Arabidopsis thaliana SS2 (Starch synthase 2, chloroplastic/amyloplastic) [Q9MAC8]

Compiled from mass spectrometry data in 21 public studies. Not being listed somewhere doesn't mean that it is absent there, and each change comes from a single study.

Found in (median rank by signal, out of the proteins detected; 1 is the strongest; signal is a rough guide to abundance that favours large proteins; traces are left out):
- shoot | no. 2100 of 4800 (2 studies, 1800 to 2300)
- leaf | no. 2000 of 3800 (2 studies)
- seedling | no. 2800 of 5200 (8 studies, middle half 1800 to 3400)
- whole plant | no. 2800 of 4700 (4 studies, 2500 to 4400)

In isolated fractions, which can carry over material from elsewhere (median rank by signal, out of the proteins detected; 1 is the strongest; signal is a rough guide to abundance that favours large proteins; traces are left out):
- leaf, cell wall | no. 34 of 2300 (1 study)

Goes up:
- light-grown vs dark-grown — Arabidopsis thaliana cell suspension cultures — 2× (n=4)

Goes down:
- Cvi-0 vs Col-0, imbibed seeds, polysomal fraction — seeds of Arabidopsis thaliana accession Cvi-0 vs seeds of Arabidopsis thaliana accession Col-0 — 3× (n=3)
- nitrogen starvation vs control with nitrogen, in atg8 nine-gene mutant — Arabidopsis thaliana plants — quantified only in atg8 control (n=4)

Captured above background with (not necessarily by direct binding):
- SAG101-YFP pull-down vs YFP alone — GFP-trap pull-downs from rosette leaves of Arabidopsis thaliana 6 h after Pf0-1 avrRps4 infiltration — quantified only in SAG101 WT (n=4)
- Tic22-TurboID vs no TurboID, Col-0, high light — streptavidin pull-downs of biotinylated proteins from leaves of Arabidopsis thaliana plants — quantified only in Tic22-TID Col-0 HL (n=3)

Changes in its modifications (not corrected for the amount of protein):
- S65 phosphorylation (Q9MAC8): ZT12 vs ZT0 in wild type — rosettes of Arabidopsis thaliana plants — 4× lower (n=4)